Cleavage and polyadenylation specificity factor subunit 2 (Cpsf2), Rattus norvegicus

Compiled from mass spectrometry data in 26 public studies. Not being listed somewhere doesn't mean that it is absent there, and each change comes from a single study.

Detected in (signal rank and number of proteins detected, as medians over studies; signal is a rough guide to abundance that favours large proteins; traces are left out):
• NR8383 cells  #660 of 6000 (1 study)
• heart primordium  #1000 of 7200 (1 study)
• R28 cells  #810 of 4200 (1 study)
• primitive heart tube  #1400 of 7100 (1 study)
• PC12 cells  #1100 of 3900 (1 study)
• INS-1 cells  #1500 of 5000 (1 study)
• thymus  #1600 of 3800 (1 study)
• INS-1E cells  #2900 of 10000 (1 study)
• testis  #2400 of 5600 (1 study)
• cardiomyocytes  #2600 of 5500 (1 study)
• astrocytes  #2400 of 3700 (1 study)
• spermatids  #2600 of 4200 (1 study)
• RCS cells  #2300 of 3400 (1 study)
• atrial cardiomyocytes  #2700 of 4400 (1 study)
• bone marrow mesenchymal stromal cells  #3600 of 7300 (1 study)
• spinal cord  #3600 of 6900 (2 studies, 2700 to 4400)
• cortical neurons  #2900 of 4700 (1 study)
• spermatocytes  #2900 of 4300 (1 study)
• cultured neuronal cells  #3500 of 6300 (1 study)
• liver  #3100 of 4600 (3 studies, 1200 to 3300)
• lung  #4100 of 7600 (2 studies, 3400 to 4800)
• kidney  #4300 of 7600 (2 studies, 3700 to 4900)
• neurointermediate lobe of pituitary  #4200 of 7300 (2 studies, 3900 to 4600)

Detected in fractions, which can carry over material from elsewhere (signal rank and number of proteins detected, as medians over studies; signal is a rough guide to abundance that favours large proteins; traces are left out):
• INS-1E cells, nucleus  #820 of 9300 (1 study)
• INS-1E cells, membranes  #2500 of 9300 (1 study)

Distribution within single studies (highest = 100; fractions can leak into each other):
• testis 100, lung 50, kidney 43
• fractions of INS-1E cells: nucleus 100, membranes 14, whole 12, cytoplasm 3

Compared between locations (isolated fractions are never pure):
• cytoplasm vs total lysate, in Rattus norvegicus INS-1E cells: 5.1-fold lower (n=3)
• nucleus vs total lysate, in Rattus norvegicus INS-1E cells: 7.7-fold higher (n=3)
• testis vs kidney, in Rattus norvegicus: 2.4-fold higher (n=4)

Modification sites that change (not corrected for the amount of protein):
• S613 phosphorylation (D3Z9E6): thapsigargin vs untreated, in differentiated rat L6 myotubes: 1.7-fold higher (n=4)